# CHLRE_04g211800v5 (Uncharacterized protein) in Chlamydomonas reinhardtii

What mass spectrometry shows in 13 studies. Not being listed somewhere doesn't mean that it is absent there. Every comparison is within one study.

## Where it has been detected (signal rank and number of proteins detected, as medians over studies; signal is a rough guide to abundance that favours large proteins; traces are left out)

  cultured cells: rank 290 of 2600 (11 studies, middle half 250 to 430)

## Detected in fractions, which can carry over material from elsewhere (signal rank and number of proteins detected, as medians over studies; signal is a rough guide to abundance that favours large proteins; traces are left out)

  cultured cells, thylakoids: rank 380 of 2200 (1 study)
  cultured cells, membranes: rank 480 of 1800 (1 study)

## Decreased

  very low CO2 (24 h) vs high CO2, in wild type — Chlamydomonas reinhardtii CC-4349 cells grown photoautotrophically — 1.8x (n=6)